Single-stranded DNA-binding protein, mitochondrial (mtss-1) in Caenorhabditis elegans

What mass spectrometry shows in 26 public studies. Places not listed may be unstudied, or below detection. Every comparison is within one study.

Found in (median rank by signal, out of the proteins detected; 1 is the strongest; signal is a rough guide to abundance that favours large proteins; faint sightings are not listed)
- L4 larva; no. 820 of 3800 (2 studies, 540 to 1100)
- whole animal; no. 900 of 4700 (4 studies, 840 to 1700)
- larva; no. 880 of 3300 (1 study)
- whole body; no. 1100 of 5100 (8 studies, middle half 890 to 1300)
- gonad; no. 860 of 2500 (1 study)
- dauer larva; no. 1000 of 3100 (1 study)
- adult worm; no. 830 of 2100 (1 study)
- whole organism; no. 1200 of 4100 (6 studies, 800 to 1600)
- gravid adult; no. 1200 of 3400 (1 study)
- intestine; no. 1100 of 2100 (1 study)
- young adult; no. 2200 of 5200 (2 studies, 1900 to 2500)

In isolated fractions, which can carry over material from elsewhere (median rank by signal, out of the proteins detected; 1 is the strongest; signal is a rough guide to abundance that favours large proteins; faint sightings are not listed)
- L4 larva, mitochondria; no. 670 of 5900 (1 study)

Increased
- whole adult C. elegans worms | daf-2(e1370) vs wild type, both at day 15 of adulthood | 1.8-fold (n=4)
- whole adult Caenorhabditis elegans worms fed E. coli HT115 | ncl-1 RNAi vs control RNAi at adult day 2 | 1.6-fold (n=5)
- whole adult Caenorhabditis elegans worms fed E. coli HT115 | ncl-1 RNAi vs control RNAi at adult day 6 | 1.7-fold (n=5)

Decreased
- insoluble fraction of lysate from non-synchronized hsp-17 deletion Caenorhabditis elegans heated at 37 °C | added Sip1 vs no added chaperone | 2.3-fold (n=4)
- whole adult C. elegans worms | day 15 vs day 1 of adulthood, wild type | 1.5-fold (n=4)
- whole day 5 adult Caenorhabditis elegans worms | rpn-6 RNAi vs empty vector RNAi | 1.7-fold (n=3)

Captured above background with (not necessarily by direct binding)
- oligo(dT) pull-downs from young adult wild-type Caenorhabditis elegans worms | UV-crosslinked vs non-crosslinked oligo(dT) capture, wild type | 94-fold (n=2)
- oligo(dT) pull-downs from young adult vhl-1(ok161) mutant Caenorhabditis elegans worms | UV-crosslinked vs non-crosslinked oligo(dT) capture, vhl-1(ok161) mutant | 18-fold (n=2)

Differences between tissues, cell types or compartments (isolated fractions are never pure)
- Caenorhabditis elegans | gonad vs intestine, single-worm tissue | 1.6-fold higher (n=6)